# C10orf12 protein (C10orf12), Homo sapiens

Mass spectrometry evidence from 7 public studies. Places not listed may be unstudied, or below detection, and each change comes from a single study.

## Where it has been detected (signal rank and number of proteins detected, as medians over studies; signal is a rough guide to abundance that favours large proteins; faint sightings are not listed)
HEK293 cells; rank 4800 of 8200 (1 study)
RKO cells; rank 4700 of 7400 (1 study)

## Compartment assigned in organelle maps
nucleus; HEK293 cells

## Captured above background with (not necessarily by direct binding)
anti-EZH2 pull-downs from human DIPG007 diffuse midline glioma cells vs anti-IgG control pull-downs from human DIPG007 diffuse midline glioma cells | EZH2 pull-down vs IgG control | quantified only in EZH2 IP (n=3)
anti-EED pull-downs from human fibroblasts vs anti-IgG pull-downs from human fibroblasts | EED pull-down vs IgG control, cycling cells | quantified only in Cycling EED (n=3)
anti-EZH1 pull-downs from human fibroblasts vs anti-IgG pull-downs from human fibroblasts | EZH1 pull-down vs IgG control, cycling cells | quantified only in Cycling EZH1 (n=3)
anti-EZH1 pull-downs from human fibroblasts vs anti-IgG pull-downs from human fibroblasts | EZH1 pull-down vs IgG control, quiescent cells | quantified only in Quiescent EZH1 (n=3)
streptavidin pull-downs of BioID-labelled proteins from human Flp-In T-REx 293 cells | PIH1D1 BioID vs EGFP BioID, with FBS | quantified only in PIH1D1 FBS (n=3)
anti-FLAG pull-downs from nuclear extracts of human U2OS cells | Flag-EZH2 pull-down vs untagged control, wild-type cells | 100-fold (n=3)
streptavidin pull-downs after antibody-targeted ProtA-Turbo biotinylation in human U937 cells | H3K9me3-targeted ProtA-Turbo vs IgG-targeted control | 15-fold (n=3)